**Saccharomyces cerevisiae PEX22, Peroxisome assembly protein 22 [P39718]**

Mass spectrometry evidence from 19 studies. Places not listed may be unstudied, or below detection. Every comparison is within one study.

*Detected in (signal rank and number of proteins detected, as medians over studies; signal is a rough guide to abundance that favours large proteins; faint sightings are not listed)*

• cultured cells	no. 2400 of 4200 (15 studies, middle half 2000 to 2700)

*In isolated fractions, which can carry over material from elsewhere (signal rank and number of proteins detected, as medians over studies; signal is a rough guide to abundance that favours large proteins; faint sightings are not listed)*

• cultured cells, ER membranes, Rtn1 immunoisolation	no. 650 of 2300 (1 study)

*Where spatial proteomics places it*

• peroxisome	yeast cells

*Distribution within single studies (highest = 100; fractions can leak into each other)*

• fractions of cultured cells: ER membranes, Rtn1 immunoisolation 100, carbonate-washed membranes 54, crude membranes 24, whole 12

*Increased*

• oleate vs glucose as carbon source [whole cells of Saccharomyces cerevisiae strain BY4741]: 1.5× (n=4)

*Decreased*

• 2 h recovery vs YPE growth, wild type [Saccharomyces cerevisiae cells]: 1.5× (n=3)
• spe1 deletion vs wild type, both under 6 h nitrogen starvation [Saccharomyces cerevisiae BY4741 yeast cells]: 10× (n=4)

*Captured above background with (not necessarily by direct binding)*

• DestniID-Odc1 proximity labeling vs empty-vector control [streptavidin pull-downs of desthiobiotin-labeled proteins from Saccharomyces cerevisiae cells]: quantified only in DestniID-Odc1 (n=3)

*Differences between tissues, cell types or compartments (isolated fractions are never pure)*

• Elo3-isolated ER membranes vs whole cell lysate [Saccharomyces cerevisiae cells expressing Elo3 bait grown in SCD complete medium]: 11× higher (n=3)
• Rtn1-isolated ER membranes vs whole cell lysate [Saccharomyces cerevisiae cells expressing Rtn1 bait grown in SCD complete medium]: 10× higher (n=3)